Rattus norvegicus Protein Jumonji (Jarid2)

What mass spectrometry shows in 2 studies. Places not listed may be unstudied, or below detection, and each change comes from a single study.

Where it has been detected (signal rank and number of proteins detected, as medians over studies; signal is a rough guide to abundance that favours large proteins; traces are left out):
heart primordium: rank 3600 of 7200 (1 study)
INS-1E cells: rank 5700 of 10000 (1 study)

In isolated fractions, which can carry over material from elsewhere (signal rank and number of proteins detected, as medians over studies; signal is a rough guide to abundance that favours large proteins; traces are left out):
INS-1E cells, nucleus: rank 2200 of 9300 (1 study)

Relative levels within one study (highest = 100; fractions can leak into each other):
fractions of INS-1E cells: nucleus 100, membranes 33, whole 17

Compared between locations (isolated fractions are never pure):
membrane fraction vs total lysate, in Rattus norvegicus INS-1E cells: 1.6× higher (n=3)
nucleus vs total lysate, in Rattus norvegicus INS-1E cells: 5.5× higher (n=3)